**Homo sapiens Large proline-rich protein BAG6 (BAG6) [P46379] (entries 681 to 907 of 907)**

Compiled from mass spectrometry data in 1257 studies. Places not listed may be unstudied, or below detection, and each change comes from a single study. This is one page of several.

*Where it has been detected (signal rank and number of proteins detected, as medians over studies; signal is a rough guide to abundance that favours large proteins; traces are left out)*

- HEK293T cells (Homo sapiens with Severe acute respiratory syndrome coronavirus 2)  #2500 of 5200 (1 study)
- choroid plexus organoids  #2700 of 6300 (1 study)
- right ventricle myocardium  #1800 of 2600 (1 study)
- chronic lymphocytic leukemia cells  #2100 of 3800 (3 studies, 1200 to 2300)
- B cells  #2400 of 4900 (2 studies, 1400 to 3400)
- pleura  #2600 of 5500 (1 study)
- craniopharyngioma  #2100 of 3600 (1 study)
- coronary artery smooth muscle cells  #2100 of 3600 (2 studies, 2000 to 2100)
- left ventricle myocardium  #1800 of 2700 (2 studies, 1700 to 1900)
- double-positive cells  #2600 of 5800 (1 study)
- glioblastoma primary cells  #2000 of 3200 (1 study)
- blastocyst  #2700 of 5800 (1 study)
- kidney organoids  #2200 of 3800 (2 studies, 1800 to 2600)
- tear fluid  #2000 of 3100 (3 studies, 1700 to 2100)
- aortic smooth muscle cells  #2600 of 5300 (1 study)
- aortic valve  #2200 of 3800 (1 study)
- CD34+ bone marrow cells  #2300 of 4100 (1 study)
- QH cells  #2100 of 3500 (1 study)
- mitral valve  #2000 of 3000 (1 study)
- prostate tumor orthograft (Homo sapiens with Mus musculus)  #2000 of 3000 (1 study)
- hepatocyte spheroids  #2200 of 3700 (1 study)
- pancreatic tumor epithelium  #2100 of 3200 (1 study)
- cardiac fibroblasts  #2100 of 3200 (2 studies, 1700 to 2500)
- C3A cells  #2200 of 3400 (1 study)
- T2 cells  #2600 of 4700 (1 study)
- head and neck squamous cell carcinoma tumor  #3600 of 9200 (1 study)
- HGEK-16 gingival keratinocytes (Homo sapiens with Aggregatibacter aphrophilus)  #2200 of 3300 (1 study)
- HGEK-16 gingival keratinocytes (Homo sapiens with Aggregatibacter aphrophilus with Aggregatibacter actinomycetemcomitans)  #2200 of 3300 (1 study)
- occipital artery  #2500 of 4200 (1 study)
- PEO1 cells  #3100 of 6300 (1 study)
- soleus muscle  #2700 of 4700 (2 studies, 2000 to 3300)
- right atrial appendage  #2500 of 3900 (1 study)
- CuFi-5 cells  #2500 of 3700 (1 study)
- CD4+ CAR-T cells  #3000 of 5100 (1 study)
- KM12C cells  #3500 of 6800 (1 study)
- KM12SM cells  #3500 of 6700 (1 study)
- HLE-B3 cells  #2900 of 4600 (1 study)
- differentiated neural progenitor cells  #3400 of 5900 (1 study)
- urinary bladder  #3000 of 4600 (1 study)
- carotid atherosclerotic plaque  #2900 of 4400 (1 study)
- proximal tubular epithelial cells  #3500 of 6400 (1 study)
- mammary epithelial and breast cancer cell lines  #2900 of 4300 (1 study)
- N/TERT-1 keratinocytes  #3700 of 6900 (1 study)
- thoracic aorta  #3700 of 6800 (1 study)
- HaCaT cells (Homo sapiens with Human alphaherpesvirus 1)  #3600 of 5800 (1 study)
- renal proximal tubular epithelial cells (Homo sapiens with BK polyomavirus)  #4300 of 7500 (1 study)
- renal proximal tubular epithelial cells  #4400 of 7500 (1 study)
- urothelial cells (Homo sapiens with BK polyomavirus)  #5000 of 7500 (1 study)
- urothelial cells  #5000 of 7500 (1 study)
- hippocampal graft (Homo sapiens with Mus musculus)  #5300 of 7600 (1 study)

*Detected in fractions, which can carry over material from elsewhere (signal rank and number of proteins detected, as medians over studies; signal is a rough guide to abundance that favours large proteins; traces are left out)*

- hippocampus, lysis buffer extract  #410 of 4300 (1 study)
- hippocampus, RIPA buffer extract  #430 of 4200 (1 study)
- MDA-MB-231 cells, sheddome supernatant  #310 of 2100 (1 study)
- HEK293 cells, soluble fraction  #470 of 4300 (1 study)
- P493-6 cells, membranes  #420 of 2700 (1 study)
- HEK293F cells, cytoplasm  #670 of 5700 (1 study)
- MCF-7 cells, extracellular vesicles  #430 of 2000 (1 study)
- BLaER1 cells, chromatin  #710 of 4800 (1 study)
- rhabdomyosarcoma cells, membranes  #700 of 4500 (1 study)
- primary NK cells, extracellular vesicles  #440 of 1700 (1 study)
- HEK293 cells, cytosol  #620 of 3500 (1 study)
- LNCaP cells, extracellular vesicles  #660 of 3800 (1 study)
- angular gyrus, sarkosyl-insoluble fraction  #960 of 7500 (1 study)
- HCT116 cells, cytoplasm  #650 of 3000 (2 studies, 420 to 890)
- naive pluripotent stem cells, chromatin  #940 of 5600 (1 study)
- cerebral cortex, synaptoneurosomes  #980 of 5400 (1 study)
- PNT2 cells, membranes  #750 of 3000 (1 study)
- LAPC-4 cells, extracellular vesicles  #1100 of 5600 (1 study)
- iPSC-derived cortical neurons, insoluble fraction  #820 of 3200 (1 study)
- NCI-H358 cells in decellularized lung scaffold, extracellular matrix extract (Homo sapiens with Rattus norvegicus)  #800 of 3000 (1 study)
- MDA-MB-231 cells, nucleus  #1000 of 4600 (1 study)
- HEK293F cells, cytosol  #820 of 2900 (1 study)
- cerebral cortex, microvessels  #1200 of 6100 (1 study)
- BEAS-2B cells, cytoplasm  #970 of 3800 (1 study)
- SHEP21N cells, membranes  #890 of 3200 (1 study)
- HEK293F cells, nucleus  #1100 of 5100 (1 study)
- fibroblasts, cytosol  #1200 of 6100 (1 study)
- HEK293T cells, REEP5-positive ER membrane vesicles  #990 of 3700 (1 study)
- U2OS cells, nucleus  #900 of 3100 (1 study)
- K562 cells, lysosomal insoluble fraction  #1000 of 3600 (1 study)
- fibroblasts, cytosol (Homo sapiens with Murine respirovirus)  #1300 of 5900 (1 study)
- lung cancer cell lines, culture medium  #1100 of 4100 (1 study)
- neuroblastoma xenograft, plasma membrane  #1200 of 4400 (1 study)
- NLF cells, plasma membrane  #1200 of 4300 (1 study)
- colorectal cancer cell lines, culture medium  #1200 of 4100 (1 study)
- foreskin fibroblasts, cytoplasm  #1400 of 5900 (1 study)
- cancer-associated fibroblasts, culture medium  #1200 of 4100 (1 study)
- HEK293T cells, microsomes  #1500 of 6400 (1 study)
- pancreatic cancer cell lines, culture medium  #1200 of 4100 (1 study)
- MDA-MB-231 cells, cytosol  #1300 of 4200 (1 study)
- engineered vascular tissue, soluble extract  #1800 of 8100 (1 study)
- NGP cells, plasma membrane  #1600 of 5500 (1 study)
- LS1034 cells, culture medium  #1700 of 5700 (1 study)
- IMR-90 cells, soluble fraction  #2000 of 7100 (1 study)

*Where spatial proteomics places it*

- cytosol  U2OS cells, THP-1 cells, iPSC-CMs, A549 cells
- cytosol, including cytoskeleton  HCC827 cells, NCI-H322 cells, U251 cells

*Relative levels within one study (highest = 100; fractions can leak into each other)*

- SK-MEL-3 cells 100, SK-MEL-1 cells 87, G-361 cells 64, SH-4 cells 61, down to A375 cells 46
- fractions of trophectoderm stem cells: whole 100, extracellular vesicles 47, nanovesicles 47
- Hep3B cells 100, PH5CH hepatocytes 83, HuH-6 cells 65, SNU-387 cells 63, down to Huh7 cells 44
- MCF7 cells 100, SK-MEL-2 cells 63, NCI-H2030 cells 60, NCI-H1975 cells 58, down to Jurkat cells 45
- SW1990 cells 100, Panc 10.05 cells 82, AsPC-1 cells 71, HPAC cells 68, down to MIA PaCa-2 cells 57
- Hep3B cells 100, PH5CH-LTm cells 87, PH5CM-LTb1 cells 84, PH5CH cells 82, down to Huh7 cells 43
- GIN31 cells 100, GIN8 cells 81, astrocytes 31, GIN28 cells 28
- reticulocytes 100, bone marrow reticulocytes 55, red blood cells 8
- fractions of neural stem cells: cytosol 100, whole 97, nucleus 33
- MDA-MB-231 cells 100, BT-549 cells 96, MCF10A cells 34
- fractions of MDA-MB-231 cells: small extracellular vesicles 100, blebbisomes 88, motile vesicles 62, large extracellular vesicles 34

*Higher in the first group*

- primary human brain astrocytes cultured from healthy cortical tissue | SARS-CoV-2 infection vs mock | 1.3× (n=3)
- primary B cells isolated from human peripheral blood and cultured | EBV infection (2 days) vs uninfected | 1.5× (n=3)
- primary B cells isolated from human peripheral blood and cultured | EBV infection (4 days) vs uninfected | 1.5× (n=3)
- primary B cells isolated from human peripheral blood and cultured | EBV infection (7 days) vs uninfected | 1.4× (n=3)
- primary B cells isolated from human peripheral blood and cultured | EBV infection (14 days) vs uninfected | 1.3× (n=3)
- high-abundance-protein-depleted serum from adult humans | COVID-19 patients vs healthy controls | 1.4× (n=7)
- human BT-549 breast cancer cells vs human MCF-10A breast epithelial cells | BT-549 triple-negative breast cancer cells vs non-tumorigenic MCF-10A cells | 2.8× (n=9)
- normal human dermal fibroblasts cultured in vitro | conversion into adipocyte-like cells vs non-converted fibroblasts | 2.3× (n=6)
- esophageal biopsies from humans | Barrett's esophagus vs normal esophagus | 6× (n=5)
- crude chromatin fraction of human HEK293 cells | heat shock vs control | 2.6× (n=3)
- crude chromatin fraction of human HEK293 cells | heat shock followed by recovery vs control | 1.8× (n=3)
- mitochondria isolated from human HEK293 cells | MG132 vs untreated, in wild type | 2× (n=3)
- immature hepatocytes (day 16 of differentiation) derived from human embryonic stem cells | HNF4A DNA-binding domain deletion vs wild type, at day 16 | 1.8× (n=4)
- human HFFF-TERT fibroblasts | MG132 (from 2 h after infection) vs no MG132, in vaccinia virus infection at 12 h | 1.4× (n=3)
- human induced pluripotent stem cells 201B7 vs human dermal fibroblasts HDF1388 in culture | iPSC 201B7 vs parental dermal fibroblasts | 1.5× (n=3)
- small extracellular vesicles from the supernatant of human iPSC-derived astrocytes | JC polyomavirus infection (day 21) vs mock infection | 1.7× (n=4)
- immortalized human KM155C25 skeletal muscle satellite cells | differentiation day 4 (96 h) vs proliferating myoblasts (day -1) | 1.3× (n=3)
- liver tissue from patients with hepatocellular carcinoma | hepatocellular carcinoma tumor vs adjacent non-tumor tissue | 2.1× (n=124)
- human MDA-MB-231 breast cancer cells | actinomycin D (18 h) vs untreated | 1.5× (n=5)
- human MDA-MB-231 breast cancer cells vs human MCF-10A breast epithelial cells | MDA-MB-231 triple-negative breast cancer cells vs non-tumorigenic MCF-10A cells | 3× (n=9)
- formalin-fixed paraffin-embedded pancreas tissue from people | acinar cell carcinoma vs normal | 1.6× (n=9)
- formalin-fixed paraffin-embedded pancreas tissue from people | pancreatoblastoma vs normal | 1.5× (n=9)
- right ventricular myocardium of human hearts | HFrEF without right ventricular dysfunction vs non-failing donor hearts | 1.5× (n=10)
- right ventricular myocardium of human hearts | HFrEF with right ventricular dysfunction vs non-failing donor hearts | 1.7× (n=10)
- full-thickness skin biopsies from leg wounds of healthy older adults | 2 days after wounding vs 1 day after wounding | 1.3× (n=14)
- chromatin fraction of human U2OS cells | H2O2 (20 min) vs untreated | 1.5× (n=4)
- chromatin fraction of human U2OS cells | H2O2 (60 min) vs untreated | 2× (n=4)

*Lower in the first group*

- human bone marrow reticulocytes vs human circulating reticulocytes isolated from peripheral blood | bone marrow (immature) reticulocytes vs circulating reticulocytes | 1.7× (n=4)
- human HEK293 cells | MRPS31 knockout vs wild type | 1.5× (n=4)
- human HEK293T cells | NDUFB10 knockout vs wild type | 1.9× (n=3)
- human HEK293T cells | cysteine-free medium vs complete medium (24 h) | 1.5× (n=4)
- human induced pluripotent stem cells undergoing hepatogenic differentiation | day 12 of hepatogenic differentiation vs day 0 undifferentiated | 2.1× (n=4)
- human induced pluripotent stem cells undergoing hepatogenic differentiation | day 12 of HC3X differentiation vs day 0 undifferentiated | 2.7× (n=4)
- human induced pluripotent stem cells undergoing hepatogenic differentiation | day 20 of HC3X differentiation vs day 0 undifferentiated | 3.6× (n=4)
- human HMC3 microglial cells | narciclasine (24 h) vs DMSO | 2.3× (n=3)
- human hiPSC-derived Ngn2-induced neurons vs human hiPSCs | Ngn2-induced neurons (18 days) vs hiPSCs | 1.6× (n=2)
- H9 human embryonic stem cells differentiating into induced neurons by NGN2 induction | day 12 vs day 0 of neuronal differentiation | 1.3× (n=2)
- human iPSC-derived NGN2-induced glial-free excitatory neurons (igNeurons) differentiated from iPSCs | day 40 neurons vs undifferentiated iPSCs | 1.8× (n=3)
- human KOLF2.1J iPSCs differentiated into neurons in culture | day 7 of neuronal differentiation vs undifferentiated iPSCs | 1.5× (n=5)
- human KOLF2.1J iPSCs differentiated into neurons in culture | day 21 of neuronal differentiation vs undifferentiated iPSCs | 1.6× (n=5)
- human KOLF2.1J iPSCs differentiated into neurons in culture | day 28 of neuronal differentiation vs undifferentiated iPSCs | 1.9× (n=5)
- human Ff-I01 iPSCs differentiated into hepatocyte-like cells in 2D culture | day 11 of differentiation vs day 0 iPSCs | 1.3× (n=3)
- human Ff-I01 iPSCs differentiated into hepatocyte-like cells in 2D culture | day 13 of differentiation vs day 0 iPSCs | 1.5× (n=3)
- human Ff-I01 iPSCs differentiated into hepatocyte-like cells in 2D culture | day 17 of differentiation vs day 0 iPSCs | 2.5× (n=2)
- human Ff-I01 iPSCs differentiated into hepatocyte-like cells in 2D culture | day 21 of differentiation vs day 0 iPSCs | 1.4× (n=3)
- human MDA-MB-231 breast cancer cells | palbociclib (7 days) vs DMSO, in serum-containing medium | 1.4× (n=2)
- human MOLM-14 acute myeloid leukemia cells | 100 nM crenolanib vs DMSO control | 1.3× (n=3)
- human erythrocytes isolated from peripheral blood vs human circulating reticulocytes isolated from peripheral blood | erythrocytes vs circulating reticulocytes | 13× (n=4)
- human ReNcell neural stem cells differentiated into neurons | day 3 vs day 0 of neuronal induction, 2D culture | 1.4× (n=2)
- human ReNcell neural stem cells differentiated into neurons | day 8 vs day 0 of neuronal induction, 2D culture | 1.4× (n=2)
- human ReNcell neural stem cells differentiated into neurons | day 18 vs day 0 of neuronal induction, 2D culture | 1.6× (n=2)
- patient-derived SU-DIPGXIII diffuse midline glioma cells | FB23-2 (8 µM, 24 h) vs DMSO | 1.6× (n=3)
- human SW620 colorectal cancer cells | oxaliplatin vs untreated, both with OGT knockdown | 3.1× (n=3)
- human SW620 colorectal adenocarcinoma cells vs human SW480 colorectal adenocarcinoma cells | SW620 vs SW480 cells | 1.3× (n=3)
- PMA-differentiated human THP-1 macrophages | MVA infection (4 h) vs mock-infected (4 h) | 1.3× (n=2)
- PMA-differentiated human THP-1 macrophages | MVA infection (12 h) vs mock-infected (12 h) | 1.5× (n=2)
- PMA-differentiated human THP-1 macrophages | MVA infection with cytosine arabinoside (12 h) vs mock-infected (12 h) | 1.5× (n=2)

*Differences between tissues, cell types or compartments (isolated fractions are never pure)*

- Homo sapiens | embryonal carcinoma cells vs foreskin fibroblasts | 1.9× higher (n=3)
- Homo sapiens | cancer-associated fibroblasts vs cancer cell lines | 1.8× lower (n=3)
- Homo sapiens CD4+ T cells | nucleus vs cytosol, resting cells | 2× lower (n=3)
- Homo sapiens CD4+ T cells | membrane/organelle fraction vs cytosol, resting cells | 2.1× lower (n=3)
- Homo sapiens cultured cells | nucleus vs cytoplasm in mock-infected cells | 7.1× lower (n=4)
- Homo sapiens | embryonic stem cells vs foreskin fibroblasts | 1.5× higher (n=3)
- Homo sapiens | foreskin fibroblasts vs HS980 embryonic stem cells | 1.3× lower (n=3)
- Homo sapiens foreskin fibroblasts | nuclear vs cytoplasmic fraction, mock-infected | 2× lower (n=3)
- Homo sapiens HEK293F cells | nuclear fraction vs cytoplasmic fraction | 1.6× lower (n=4)
- human HEK293T cells expressing cleavable epitope-tagged REEP5 | microsomes vs cell lysate | 1.3× lower (n=3)
- Homo sapiens | HT-29 cells vs iPSCs | 1.4× higher (n=3)
- Homo sapiens | liver sinusoidal endothelial cells vs hepatocytes | 1.9× higher (n=3)
- extracellular vesicles from human MDA-MB-231 breast cancer cells | MoVes vs small EVs | 1.5× lower (n=3)
- human neural stem cells | nucleus vs whole cell input | 3× lower (n=4)
- human neural stem cells | nucleus vs cytosol | 3.1× lower (n=4)
- Homo sapiens | SCC-25 cells vs HSC-6 cells | 3× lower (n=3)
- Homo sapiens trophectoderm stem cells | extruded nanovesicles vs whole cell lysate | 2.4× lower (n=5)
- Homo sapiens trophectoderm stem cells | extracellular vesicles vs whole cell lysate | 2× lower (n=6)

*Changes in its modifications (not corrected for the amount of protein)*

- K1049 acetylation (P46379): human HAP1 cells | MS-275 (3 µM, 24 h) vs untreated | 2× higher (n=3)
- K56 ubiquitylation (GlyGly on lysine) (P46379): left atrial appendage tissue of patients undergoing cardiac valve surgery | atrial fibrillation vs sinus rhythm | 1.5× lower (n=3)
- S1081 phosphorylation (P46379): human OVCAR5 ovarian cancer cells | cisplatin for 24 h vs untreated, V5-CT45 cells | 2× lower (n=4)
- S1081 phosphorylation (P46379): human RPE1 epithelial cells | DYRK1B-SFB overexpression (doxycycline, 36 h) vs DYRK1B control line | 1.6× higher (n=2)
- S1117 phosphorylation (P46379): human 5637 bladder cancer cells | hypoxia and glucose deprivation vs normoxia and glucose-replete | 2.1× lower (n=3)
- S1117 phosphorylation (P46379): human H1975 lung adenocarcinoma cells | osimertinib-resistant AZR4 vs sensitive parental, both treated with 50 nM osimertinib for 1 h | 1.6× lower (n=3)
- S1117 phosphorylation (P46379): human HCT116 cells | Salmonella infection (30 min) vs uninfected | 1.6× lower (n=3)
- S1117 phosphorylation (P46379): human foreskin fibroblast HFF-1 cells | monkeypox virus infection (12 h) vs mock | 2.2× lower (n=5)
- S1117 phosphorylation (P46379): human RPE1 epithelial cells | DYRK1B-SFB overexpression (doxycycline, 36 h) vs DYRK1B control line | 1.5× lower (n=2)
- S1117 phosphorylation (P46379): human RPE-1 retinal pigment epithelial cells | DYRK1A(WT)-SFB overexpression vs parental | 2.3× lower (n=4)
- S1117 phosphorylation (P46379): human RPE-1 retinal pigment epithelial cells | kinase-dead DYRK1A(K188R)-SFB vs wild-type DYRK1A-SFB overexpression | 3.1× higher (n=4)
- S1117 phosphorylation (P46379): human SW-480 colorectal adenocarcinoma cells | LB-100 (4 µM, 12 h) vs untreated | 1.6× higher (n=4)
- S1117 phosphorylation (P46379): human U251 glioblastoma cells | 10 µM L41 (72 h) vs untreated | 1.6× higher (n=4)
- S1117 phosphorylation (P46379): orthotopic xenograft tumours of human HPAF-II pancreatic cancer cells in NSG mice | ETC-159 (56 h) vs vehicle | 2× lower (n=5)
- S113 phosphorylation (P46379): human NCI-H358 lung cancer cells | MRTX1257 (72 h) vs DMSO | 1.5× lower (n=4)
- S113 phosphorylation (P46379): differentiated human SGBS adipocytes at day 12 | 2 µM rosiglitazone vs solvent control | 2× higher (n=4)
- S113 phosphorylation (P46379): orthotopic xenograft tumours of human HPAF-II pancreatic cancer cells in NSG mice | ETC-159 (56 h) vs vehicle | 1.8× lower (n=5)
- S964 phosphorylation (P46379): human HCT116 cells | Salmonella infection (30 min) vs uninfected | 1.8× lower (n=3)
- S964 phosphorylation (P46379): human Jurkat T cells | activation for 15 min vs unstimulated | 3.3× higher (n=3)
- S964 phosphorylation (P46379): human Jurkat T cells | activation for 6 h vs unstimulated | 4× higher (n=3)
- S964 phosphorylation (P46379): human Jurkat T cells | activation for 18 h vs unstimulated | 3.4× higher (n=3)
- S964 phosphorylation (P46379): human retinal pigment epithelial cells | USP7 inhibitor (4 h) vs untreated | 1.3× lower (n=2)
- S964 phosphorylation (P46379): human retinal pigment epithelial cells | okadaic acid vs untreated | 1.6× lower (n=3)
- S964 phosphorylation (P46379): differentiated human SGBS adipocytes at day 12 | 2 µM rosiglitazone vs solvent control | 1.8× higher (n=4)
- S973 phosphorylation (P46379): human Jurkat T cells | activation for 6 h vs unstimulated | 3.3× higher (n=3)
- S973 phosphorylation (P46379): human Jurkat T cells | activation for 18 h vs unstimulated | 2.3× higher (n=3)
- S973 phosphorylation (P46379): human retinal pigment epithelial cells | USP7 inhibitor (4 h) vs untreated | 1.3× lower (n=2)
- S973 phosphorylation (P46379): human retinal pigment epithelial cells | okadaic acid vs untreated | 1.5× lower (n=3)
- S973 phosphorylation (P46379): human RPE1 epithelial cells | DYRK1B-SFB overexpression (doxycycline, 36 h) vs DYRK1B control line | 1.3× lower (n=2)
- S973 phosphorylation (P46379): differentiated human SGBS adipocytes at day 12 | 2 µM rosiglitazone vs solvent control | 3.1× higher (n=4)
- S973 phosphorylation (P46379): differentiated human SGBS adipocytes at day 12 vs human SGBS preadipocytes | differentiated adipocytes (solvent) vs preadipocytes | 1.7× lower (n=4)
- S973 phosphorylation (P46379): human SW837 colorectal cancer cells | MRTX1257 (24 h) vs DMSO | 1.3× higher (n=4)
- T1053 phosphorylation (P46379): human BT-474 cells | 10% serum (10 min) vs untreated | 2.4× higher (n=4)
- T1053 phosphorylation (P46379): human cardiac myocytes (HCM) in culture | 10% serum (10 min) vs untreated | 6.3× higher (n=4)
- T1053 phosphorylation (P46379): human DLD-1 cells | 10% serum (10 min) vs untreated | 9.2× higher (n=4)
- T1053 phosphorylation (P46379): human HaCaT cells | 10% serum (10 min) vs untreated | 5.1× higher (n=4)
- T1053 phosphorylation (P46379): human hepatocellular carcinoma cells, phosphopeptide-enriched | glucagon vs vehicle | 8.6× higher (n=4)
- T1053 phosphorylation (P46379): human MIA PaCa-2 cells | 10% serum (10 min) vs untreated | 5.5× higher (n=4)
- T1080 phosphorylation (P46379): human RPE-1 retinal pigment epithelial cells | DYRK1A(WT)-SFB overexpression vs parental | 1.5× higher (n=4)
- T1080 phosphorylation (P46379): human RPE-1 retinal pigment epithelial cells | kinase-dead DYRK1A(K188R)-SFB vs wild-type DYRK1A-SFB overexpression | 2× lower (n=4)
- T1080 phosphorylation (P46379): human pluripotent stem cells differentiating into cerebral organoids | 4 days vs 0 min of differentiation | 1.4× lower (n=4)
- T1080 phosphorylation (P46379): human pluripotent stem cells differentiating into cerebral organoids | 8 days vs 0 min of differentiation | 1.5× lower (n=4)
- T251 phosphorylation (P46379): human cardiac myocytes (HCM) in culture | 10% serum (10 min) vs untreated | 50× higher (n=4)
- T251 phosphorylation (P46379): human DLD-1 cells | 10% serum (10 min) vs untreated | 34× higher (n=4)
- T350 phosphorylation (P46379): human ML-1 cells | 10% serum (10 min) vs untreated | 3.2× lower (n=4)